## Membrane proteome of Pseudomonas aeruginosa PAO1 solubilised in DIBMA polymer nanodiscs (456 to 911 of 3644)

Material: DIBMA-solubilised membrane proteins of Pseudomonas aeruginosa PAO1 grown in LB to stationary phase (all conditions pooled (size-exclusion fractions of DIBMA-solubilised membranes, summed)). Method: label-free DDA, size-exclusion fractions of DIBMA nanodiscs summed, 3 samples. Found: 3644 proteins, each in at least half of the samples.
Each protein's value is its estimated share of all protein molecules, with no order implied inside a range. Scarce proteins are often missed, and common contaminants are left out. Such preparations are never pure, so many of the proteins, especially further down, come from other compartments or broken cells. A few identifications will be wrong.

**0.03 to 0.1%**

| id | protein |
| --- | --- |
| accD | Acetyl-coenzyme A carboxylase carboxyl transferase subunit beta |
| argS | Arginine--tRNA ligase |
| bauC | Malonate-semialdehyde dehydrogenase |
| braF | High-affinity branched-chain amino acid transport ATP-binding protein BraF |
| braG | High-affinity branched-chain amino acid transport ATP-binding protein BraG |
| carB | Carbamoyl phosphate synthase large chain |
| clpP1 | ATP-dependent Clp protease proteolytic subunit 1 |
| clpX | ATP-dependent Clp protease ATP-binding subunit ClpX |
| dnaJ | Chaperone protein DnaJ |
| dsbE | Thiol:disulfide interchange protein DsbE |
| eco | Ecotin |
| fadB | Fatty acid oxidation complex subunit alpha |
| glcB | Malate synthase G |
| hemN | Oxygen-independent coproporphyrinogen III oxidase |
| hmgA | Homogentisate 1,2-dioxygenase |
| ilvE | Branched-chain-amino-acid aminotransferase |
| lecA | PA-I galactophilic lectin |
| murA | UDP-N-acetylglucosamine 1-carboxyvinyltransferase |
| PA0302 | polyamine transport protein PotG |
| PA0372 | probable zinc protease |
| PA0542 | conserved hypothetical protein |
| PA0769 | hypothetical protein |
| PA0961 | probable cold-shock protein |
| PA0974 | conserved hypothetical protein |
| PA1008 | bacterioferritin comigratory protein |
| PA1641 | hypothetical protein |
| PA2008 | fumarylacetoacetase |
| PA2014 | methylcrotonyl-CoA carboxylase, beta-subunit |
| PA2069 | probable carbamoyl transferase |
| PA2234 |  |
| PA2537 | probable acyltransferase |
| PA2776 | FAD-dependent oxidoreductase |
| PA2983 | probable tolQ-type transport protein |
| PA3187 | probable ATP-binding component of ABC transporter |
| PA3205 | hypothetical protein |
| PA3478 | rhamnosyltransferase chain B |
| PA3611 | hypothetical protein |
| PA3708 | probable chemotaxis transducer |
| PA3723 | probable FMN oxidoreductase |
| PA3816 | O-acetylserine synthase |
| PA4133 | cytochrome c oxidase subunit (cbb3-type) |
| PA4369 | hypothetical protein |
| PA4394 | conserved hypothetical protein |
| PA4461 | Lipopolysaccharide export system ATP-binding protein LptB |
| PA4702 | hypothetical protein |
| PA4907 | probable short-chain dehydrogenase |
| PA5200 |  |
| pilE | Type IV pilus non-core minor pilin PilE |
| ppiA | Peptidyl-prolyl cis-trans isomerase A |
| psd | Phosphatidylserine decarboxylase proenzyme |
| purE | N5-carboxyaminoimidazole ribonucleotide mutase |
| purM | Phosphoribosylformylglycinamidine cyclo-ligase |
| secG | Protein-export membrane protein SecG |
| spuC | Putrescine--pyruvate aminotransferase |
| tlpQ | Methyl-accepting chemotaxis protein TlpQ |
| wbpE | UDP-2-acetamido-2-deoxy-3-oxo-D-glucuronate aminotransferase |

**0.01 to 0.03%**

| id | description |
| --- | --- |
| accB | Biotin carboxyl carrier protein of acetyl-CoA carboxylase |
| alaS | Alanine--tRNA ligase |
| argB | Acetylglutamate kinase |
| argG | Argininosuccinate synthase |
| argH | Argininosuccinate lyase |
| argJ | Arginine biosynthesis bifunctional protein ArgJ |
| aroB | 3-dehydroquinate synthase |
| aroQ | Monofunctional chorismate mutase |
| aruG | Arginine N-succinyltransferase subunit beta |
| asd | Aspartate-semialdehyde dehydrogenase |
| astB | N-succinylarginine dihydrolase |
| astD | N-succinylglutamate 5-semialdehyde dehydrogenase |
| atpB | ATP synthase subunit a |
| bamB | Outer membrane protein assembly factor BamB |
| bamD | Outer membrane protein assembly factor BamD |
| betA | Oxygen-dependent choline dehydrogenase |
| betB | NAD/NADP-dependent betaine aldehyde dehydrogenase |
| calB | Probable coniferyl aldehyde dehydrogenase |
| carA | Carbamoyl phosphate synthase small chain |
| ccmD | Heme exporter protein D |
| ccmH | Cytochrome c-type biogenesis protein CcmH |
| ccpA | Cytochrome c551 peroxidase |
| cheB1 | Protein-glutamate methylesterase/protein-glutamine glutaminase 1 |
| cheR1 | Chemotaxis protein methyltransferase 1 |
| cheZ | Protein phosphatase CheZ |
| coaD | Phosphopantetheine adenylyltransferase |
| cspA | Major cold shock protein CspA |
| cycH | Cytochrome c-type biogenesis protein CycH |
| cysP | Thiosulfate-binding protein |
| cysS | Cysteine--tRNA ligase |
| dadX | Alanine racemase, catabolic |
| dapB | 4-hydroxy-tetrahydrodipicolinate reductase |
| dctP | C4-dicarboxylate-binding periplasmic protein DctP |
| def | Peptide deformylase |
| dxs | 1-deoxy-D-xylulose-5-phosphate synthase |
| edd | Phosphogluconate dehydratase |
| fabY | Beta-ketoacyl-[acyl-carrier-protein] synthase FabY |
| fabZ | 3-hydroxyacyl-[acyl-carrier-protein] dehydratase FabZ |
| fadA | 3-ketoacyl-CoA thiolase |
| fbp | Fructose-1,6-bisphosphatase class 1 |
| fleQ | Transcriptional regulator FleQ |
| fliD | B-type flagellar hook-associated protein 2 |
| fliO | Flagellar protein FliO |
| ftsA | Cell division protein FtsA |
| fumC1 | Fumarate hydratase class II 1 |
| galU | UTP--glucose-1-phosphate uridylyltransferase |
| gap | Glyceraldehyde-3-phosphate dehydrogenase |
| gatA | Glutamyl-tRNA(Gln) amidotransferase subunit A |
| gatB | Aspartyl/glutamyl-tRNA(Asn/Gln) amidotransferase subunit B |
| gatC | Glutamyl-tRNA(Gln) amidotransferase subunit C |
| gcvT | Aminomethyltransferase |
| glmM | Phosphoglucosamine mutase |
| glnS | Glutamine--tRNA ligase |
| gltX | Glutamate--tRNA ligase |
| glyQ | Glycine--tRNA ligase alpha subunit |
| glyS | Glycine--tRNA ligase beta subunit |
| gpmI | 2,3-bisphosphoglycerate-independent phosphoglycerate mutase |
| gshB | Glutathione synthetase |
| gyrA | DNA gyrase subunit A |
| gyrB | DNA gyrase subunit B |
| hchA | Protein/nucleic acid deglycase HchA |
| hfq | RNA-binding protein Hfq |
| hisD | Histidinol dehydrogenase |
| hisG | ATP phosphoribosyltransferase |
| hisS | Histidine--tRNA ligase |
| hom | Homoserine dehydrogenase |
| hslV | ATP-dependent protease subunit HslV |
| hutU | Urocanate hydratase |
| ileS | Isoleucine--tRNA ligase |
| ilvD | Dihydroxy-acid dehydratase |
| imm2 | Pyocin-S2 immunity protein |
| iscS | Cysteine desulfurase IscS |
| ispG | 4-hydroxy-3-methylbut-2-en-1-yl diphosphate synthase (flavodoxin) |
| kdsA | 2-dehydro-3-deoxyphosphooctonate aldolase |
| leuB | 3-isopropylmalate dehydrogenase |
| leuS | Leucine--tRNA ligase |
| lnt | Apolipoprotein N-acyltransferase |
| lolD | Lipoprotein-releasing system ATP-binding protein LolD |
| lpxA | Acyl-[acyl-carrier-protein]--UDP-N-acetylglucosamine O-acyltransferase |
| ltaE | Low specificity L-threonine aldolase |
| lysC | Aspartokinase |
| maeA | NAD-dependent malic enzyme |
| maiA | Maleylacetoacetate isomerase |
| mcpA | Methyl-accepting chemotaxis protein McpA |
| metG | Methionine--tRNA ligase |
| metN2 | Methionine import ATP-binding protein MetN 2 |
| modA | Tungstate/molybdate/chromate-binding protein ModA |
| mrcA | Penicillin-binding protein 1A |
| msbA | ATP-dependent lipid A-core flippase |
| msrA | Peptide methionine sulfoxide reductase MsrA |
| mucA | Sigma factor AlgU negative regulatory protein |
| mucB | Sigma factor AlgU regulatory protein MucB |
| murC | UDP-N-acetylmuramate--L-alanine ligase |
| murD | UDP-N-acetylmuramoylalanine--D-glutamate ligase |
| nfuA | Fe/S biogenesis protein NfuA |
| norC | Nitric oxide reductase subunit C |
| nqrC | Na(+)-translocating NADH-quinone reductase subunit C |
| nqrF | Na(+)-translocating NADH-quinone reductase subunit F |
| opgG | Glucans biosynthesis protein G |
| opgH | Glucans biosynthesis glucosyltransferase H |
| oprM | Outer membrane protein OprM |
| PA0011 | acyltransferase HtrB1 |
| PA0020 | T4P secretin-associated protein TsaP |
| PA0055 | hypothetical protein |
| PA0067 | oligopeptidase A |
| PA0102 | probable carbonic anhydrase |
| PA0114 |  |
| PA0126 | hypothetical protein |
| PA0128 | conserved hypothetical protein |
| PA0143 | purine nucleosidase Nuh |
| PA0250 | conserved hypothetical protein |
| PA0295 | probable periplasmic polyamine binding protein |
| PA0296 | Glutamylpolyamine synthetase |
| PA0314 | L-cysteine transporter of ABC system FliY |
| PA0317 | D-2-hydroxyglutarate dehydrogenase |
| PA0371 | putative Zn-dependent peptidase |
| PA0374 | cell division protein FtsE |
| PA0375 | cell division protein FtsX |
| PA0389 | hypothetical protein |
| PA0399 | cystathionine beta-synthase |
| PA0400 | probable cystathionine gamma-lyase |
| PA0421 | hypothetical protein |
| PA0428 | probable ATP-dependent RNA helicase |
| PA0430 | 5,10-methylenetetrahydrofolate reductase |
| PA0446 | conserved hypothetical protein |
| PA0449 | hypothetical protein |
| PA0469 | hypothetical protein |
| PA0516 | heme d1 biosynthesis protein NirF |
| PA0534 | FAD-dependent oxidoreductase |
| PA0541 | hypothetical protein |
| PA0603 |  |
| PA0604 |  |
| PA0659 | hypothetical protein |
| PA0660 | NAD(P)H:quinone reductase |
| PA0662 | N-acetyl-gamma-glutamyl-phosphate reductase |
| PA0668 | tyrosyl-tRNA synthetase 2 |
| PA0744 | probable enoyl-CoA hydratase/isomerase |
| PA0746 | probable acyl-CoA dehydrogenase |
| PA0754 | hypothetical protein |
| PA0758 | hypothetical protein |
| PA0779 |  |
| PA0794 | probable aconitate hydratase |
| PA0838 | probable glutathione peroxidase |
| PA0857 | morphogene protein BolA |
| PA0890 | arginine/ornithine transport protein AotM |
| PA0900 | hypothetical protein |
| PA0918 | cytochrome b561 |
| PA0919 | alanyl-phosphatidylglycerol hydrolase |
| PA0943 | hypothetical protein |
| PA0950 | probable arsenate reductase |
| PA0953 | probable thioredoxin |
| PA0959 | hypothetical protein |
| PA1041 | probable outer membrane protein precursor |
| PA1064 | hypothetical protein |
| PA1155 | NrdB, tyrosyl radical-harboring component of class Ia ribonucleotide reductase |
| PA1171 |  |
| PA1178 | PhoP/Q and low Mg2+ inducible outer membrane protein H1 precursor |
| PA1202 | probable hydrolase |
| PA1203 | hypothetical protein |
| PA1287 | probable glutathione peroxidase |
| PA1340 |  |
| PA1344 | probable short-chain dehydrogenase |
| PA1372 | hypothetical protein |
| PA1520 | probable transcriptional regulator |
| PA1533 | Nucleoid-associated protein PA1533 |
| PA1608 | probable chemotaxis transducer |
| PA1673 | Bacteriohemerythrin |
| PA1679 | hypothetical protein |
| PA1689 | conserved hypothetical protein |
| PA1745 | hypothetical protein |
| PA1749 | hypothetical protein |
| PA1750 | phospho-2-dehydro-3-deoxyheptonate aldolase |
| PA1754 | transcriptional regulator CysB |
| PA1766 | hypothetical protein |
| PA1775 | conserved cytoplasmic membrane protein, CmpX protein |
| PA1791 | hypothetical protein |
| PA1803 | Lon protease |
| PA1842 | hypothetical protein |
| PA1862 | molybdenum transport protein ModB |
| PA1948 | membrane protein component of ABC ribose transporter |
| PA2012 | methylcrotonyl-CoA carboxylase, alpha-subunit (biotin-containing) |
| PA2016 | regulator of liu genes |
| PA2116 | Putative hydro-lyase PA2116 |
| PA2197 | conserved hypothetical protein |
| PA2232 |  |
| PA2300 | chitinase |
| PA2330 | hypothetical protein |
| PA2345 | conserved hypothetical protein |
| PA2453 | hypothetical protein |
| PA2483 | conserved hypothetical protein |
| PA2504 | hypothetical protein |
| PA2544 | hypothetical protein |
| PA2582 | hypothetical protein |
| PA2604 | Uncharacterized protein PA2604 |
| PA2616 | thioredoxin reductase 1 |
| PA2620 | ATP-binding protease component ClpA |
| PA2651 | conserved hypothetical protein |
| PA2707 | hypothetical protein |
| PA2805 | hypothetical protein |
| PA2820 | hypothetical protein |
| PA2826 | probable glutathione peroxidase |
| PA2854 | putative L,D-transpeptidase |
| PA2900 | probable outer membrane protein precursor |
| PA2901 | hypothetical protein |
| PA2920 | probable chemotaxis transducer |
| PA2927 | hypothetical protein |
| PA2968 | malonyl-CoA-[acyl-carrier-protein] transacylase |
| PA2973 | probable peptidase |
| PA2980 | UPF0434 protein PA2980 |
| PA2990 | probable phosphodiesterase |
| PA3017 | conserved hypothetical protein |
| PA3022 | hypothetical protein |
| PA3031 | hypothetical protein |
| PA3046 | conserved hypothetical protein |
| PA3083 | aminopeptidase N |
| PA3110 | hypothetical protein |
| PA3123 | RidA subfamily protein |
| PA3126 | heat-shock protein IbpA |
| PA3141 | nucleotide sugar epimerase/dehydratase WbpM |
| PA3145 | glycosyltransferase WbpL |
| PA3160 | O-antigen chain length regulator |
| PA3199 | conserved hypothetical protein |
| PA3202 | conserved hypothetical protein |
| PA3213 | hypothetical protein |
| PA3214 | hypothetical protein |
| PA3250 | hypothetical protein |
| PA3257 |  |
| PA3286 | Beta-ketodecanoyl-[acyl-carrier-protein] synthase |
| PA3302 | conserved hypothetical protein |
| PA3328 | probable FAD-dependent monooxygenase |
| PA3329 | hypothetical protein |
| PA3341 | probable transcriptional regulator |
| PA3435 | Uncharacterized protein PA3435 |
| PA3440.1 | Uncharacterized protein |
| PA3481 | conserved hypothetical protein |
| PA3496 | hypothetical protein |
| PA3524 | lactoylglutathione lyase |
| PA3613 | hypothetical protein |
| PA3614 | hypothetical protein |
| PA3615 | hypothetical protein |
| PA3629 | alcohol dehydrogenase class III |
| PA3657 | methionine aminopeptidase |
| PA3664 | conserved hypothetical protein |
| PA3674 | hypothetical protein |
| PA3675 | hypothetical protein |
| PA3690 | probable metal-transporting P-type ATPase |
| PA3710 | probable GMC-type oxidoreductase |
| PA3712 | hypothetical protein |
| PA3716 | hypothetical protein |
| PA3828 | Lipopolysaccharide export system permease protein LptF |
| PA3838 | probable ATP-binding component of ABC transporter |
| PA3848 | hypothetical protein |
| PA3919 | conserved hypothetical protein |
| PA4058 | hypothetical protein |
| PA4061 | probable thioredoxin |
| PA4067 | Outer membrane protein OprG precursor |
| PA4130 | probable sulfite or nitrite reductase |
| PA4176 | peptidyl-prolyl cis-trans isomerase C2 |
| PA4205 | hypothetical protein |
| PA4207 | probable Resistance-Nodulation-Cell Division (RND) efflux transporter |
| PA4222 | probable ATP-binding component of ABC transporter |
| PA4223 | probable ATP-binding component of ABC transporter |
| PA4224 | pyochelin biosynthetic protein PchG |
| PA4290 | probable chemotaxis transducer |
| PA4306 | Type IVb pilin, Flp |
| PA4322 | conserved hypothetical protein |
| PA4328 | hypothetical protein |
| PA4333 | probable fumarase |
| PA4336 | conserved hypothetical protein |
| PA4362 | hypothetical protein |
| PA4387 | conserved hypothetical protein |
| PA4389 | 3-oxacyl-acyl carrier protein reductase |
| PA4400 | probable pyrophosphohydrolase |
| PA4446 | AlgW protein |
| PA4452 | conserved hypothetical protein |
| PA4455 | probable permease of ABC transporter |
| PA4456 | probable ATP-binding component of ABC transporter |
| PA4474 | conserved hypothetical protein |
| PA4489 | Alpha-2-macroglobulin homolog |
| PA4491 |  |
| PA4493 |  |
| PA4496 | probable binding protein component of ABC transporter |
| PA4503 | dipeptide ABC transporter permease DppB |
| PA4504 | dipeptide ABC transporter permease DppC |
| PA4505 | dipeptide ABC transporter ATP-binding protein DppD |
| PA4506 | dipeptide ABC transporter ATP-binding protein DppF |
| PA4551 | type 4 fimbrial biogenesis protein PilV |
| PA4552 | type 4 fimbrial biogenesis protein PilW |
| PA4553 | type 4 fimbrial biogenesis protein PilX |
| PA4555 | type 4 fimbrial biogenesis protein PilY2 |
| PA4558 | probable peptidyl-prolyl cis-trans isomerase, FkbP-type |
| PA4564 | conserved hypothetical protein |
| PA4569 | octaprenyl-diphosphate synthase |
| PA4572 | peptidyl-prolyl cis-trans isomerase FklB |
| PA4577 | hypothetical protein |
| PA4642 | hypothetical protein |
| PA4667 | TPR repeat-containing protein PA4667 |
| PA4673 | conserved hypothetical protein |
| PA4687 | ferric iron-binding periplasmic protein HitA |
| PA4693 | phosphatidylserine synthase |
| PA4695 | acetolactate synthase isozyme III small subunit |
| PA4701 | conserved hypothetical protein |
| PA4717 | conserved hypothetical protein |
| PA4727 | poly(A) polymerase |
| PA4735 | hypothetical protein |
| PA4738 | UPF0337 protein PA4738 |
| PA4751 | cell division protein FtsH |
| PA4753 | Probable RNA-binding protein PA4753 |
| PA4772 | probable ferredoxin |
| PA4786 | probable short-chain dehydrogenase |
| PA4793 | hypothetical protein |
| PA4880 | probable bacterioferritin |
| PA4937 | exoribonuclease RNase R |
| PA4961 | hypothetical protein |
| PA4963 | hypothetical protein |
| PA5001 | cell surface-sugar biosynthetic glycosyltransferase, Ssg |
| PA5004 |  |
| PA5027 | hypothetical protein |
| PA5061 | conserved hypothetical protein |
| PA5075 | probable permease of ABC transporter |
| PA5076 | putative amino acid ABC transporter substrate-binding protein |
| PA5108 | hypothetical protein |
| PA5117 | regulatory protein TypA |
| PA5161 | dTDP-D-glucose 4,6-dehydratase |
| PA5162 | dTDP-4-dehydrorhamnose reductase |
| PA5217 | Probable binding protein component of ABC iron transporter PA5217 |
| PA5224 | aminopeptidase P |
| PA5233 | hypothetical protein |
| PA5274 | nucleoside diphosphate kinase regulator |
| PA5332 | catabolite repression control protein |
| PA5359 | hypothetical protein |
| PA5414 | hypothetical protein |
| PA5435 | probable transcarboxylase subunit |
| PA5441 | hypothetical protein |
| PA5472 | putative basic amino acid ABC transporter substrate-binding protein |
| PA5494 | hypothetical protein |
| PA5496 | class II (cobalamin-dependent) ribonucleotide-diphosphate reductase subunit, NrdJb |
| PA5497 | class II (cobalamin-dependent) ribonucleotide-diphosphate reductase subunit, NrdJa |
| PA5507 | hypothetical protein |
| PA5521 | probable short-chain dehydrogenase |
| PA5546 | conserved hypothetical protein |
| PA5562 | chromosome partitioning protein Spo0J |
| pchD | Pyochelin synthase PchD |
| pchE | Pyochelin synthetase PchE |
| pchF | Pyochelin synthetase PchF |
| pctC | Methyl-accepting chemotaxis protein PctC |
| pdxH | Pyridoxine/pyridoxamine 5'-phosphate oxidase |
| pgi | Glucose-6-phosphate isomerase |
| pheA | Bifunctional chorismate mutase/prephenate dehydratase |
| pheS | Phenylalanine--tRNA ligase alpha subunit |
| phhA | Phenylalanine-4-hydroxylase |
| phoU | Phosphate-specific transport system accessory protein PhoU homolog |
| phzD1/phzD2 | Phenazine biosynthesis protein PhzD1 |
| phzF1 | Trans-2,3-dihydro-3-hydroxyanthranilate isomerase |
| phzM | Phenazine-1-carboxylate N-methyltransferase |
| pilF | Type IV pilus assembly protein PilF |
| pilY1 | Type IV pilus biogenesis factor PilY1 |
| ppk | Polyphosphate kinase |
| pqsC | 2-heptyl-4(1H)-quinolone synthase subunit PqsC |
| pqsD | Anthraniloyl-CoA anthraniloyltransferase |
| pqsH | 2-heptyl-3-hydroxy-4(1H)-quinolone synthase |
| proA | Gamma-glutamyl phosphate reductase |
| proB | Glutamate 5-kinase |
| proS | Proline--tRNA ligase |
| purB | Adenylosuccinate lyase |
| purD | Phosphoribosylamine--glycine ligase |
| purF | Amidophosphoribosyltransferase |
| purL | Phosphoribosylformylglycinamidine synthase |
| pyrB | Aspartate carbamoyltransferase catalytic subunit |
| pyrE | Orotate phosphoribosyltransferase |
| pyrH | Uridylate kinase |
| qor | Quinone oxidoreductase |
| rbfA | Ribosome-binding factor A |
| rbsB | D-ribose/D-allose-binding protein |
| rdgC | Recombination-associated protein RdgC |
| rhlB | ATP-dependent RNA helicase RhlB |
| ribB | 3,4-dihydroxy-2-butanone 4-phosphate synthase |
| rmlC | dTDP-4-dehydrorhamnose 3,5-epimerase |
| selD | Selenide, water dikinase |
| serC | Phosphoserine aminotransferase |
| serS | Serine--tRNA ligase |
| smpB | SsrA-binding protein |
| spuE | Spermidine-binding periplasmic protein SpuE |
| sseA | Probable 3-mercaptopyruvate sulfurtransferase |
| sthA | Soluble pyridine nucleotide transhydrogenase |
| suhB | Nus factor SuhB |
| thiG | Thiazole synthase |
| thrC | Threonine synthase |
| thrS | Threonine--tRNA ligase |
| tolA | Tol-Pal system protein TolA |
| tolR | Tol-Pal system protein TolR |
| trpS | Tryptophan--tRNA ligase |
| tssB1 | Type VI secretion system sheath protein TssB1 |
| tssC1 | Type VI secretion system sheath protein TssC1 |
| ubiB | Probable protein kinase UbiB |
| upp | Uracil phosphoribosyltransferase |
| valS | Valine--tRNA ligase |
| vfr | cAMP-activated global transcriptional regulator Vfr |
| wbpD | UDP-2-acetamido-3-amino-2,3-dideoxy-D-glucuronate N-acetyltransferase |
| zapA | Cell division protein ZapA |